## XP_003480823.2 (NADH dehydrogenase) in Sus scrofa

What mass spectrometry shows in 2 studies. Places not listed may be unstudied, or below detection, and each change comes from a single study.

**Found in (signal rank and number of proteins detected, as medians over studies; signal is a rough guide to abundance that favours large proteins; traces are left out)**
- heart — no. 450 of 1300 (2 studies, 360 to 550)
- skeletal muscle (upper arm) — no. 670 of 1600 (1 study)
- skeletal muscle (thigh) — no. 740 of 1700 (1 study)
- biceps femoris muscle — no. 570 of 910 (1 study)
- skeletal muscle — no. 910 of 1800 (2 studies, 700 to 1100)

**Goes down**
- skeletal muscle of domestic pigs; DMD exon 52 deletion vs wild type, younger than 1 week: 1.9× (n=4)